Hsp90b1 (Endoplasmin), Cricetulus griseus [G3HQM6]

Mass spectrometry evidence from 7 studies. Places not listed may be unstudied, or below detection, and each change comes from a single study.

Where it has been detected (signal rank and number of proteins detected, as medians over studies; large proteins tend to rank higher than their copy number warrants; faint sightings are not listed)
- CHO cells — #5 of 1100 (1 study)
- CHO-K1GS cells — #15 of 4700 (1 study)
- CHO-K1 cells — #16 of 3000 (5 studies, 5 to 19)

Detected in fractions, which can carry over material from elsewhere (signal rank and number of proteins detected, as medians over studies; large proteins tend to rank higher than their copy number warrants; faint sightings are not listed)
- CHO cells, culture medium — #23 of 1400 (1 study)

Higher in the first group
- concentrated feed (hyperosmolality) vs control medium addition, day 8 [CHO DP-12 cells in fed-batch suspension culture, day 8]: 1.6× (n=4)

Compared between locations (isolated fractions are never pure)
- small extracellular vesicles vs soluble host cell protein, logarithmic phase [Cricetulus griseus CHO-K1 cells]: 3.7× higher (n=2)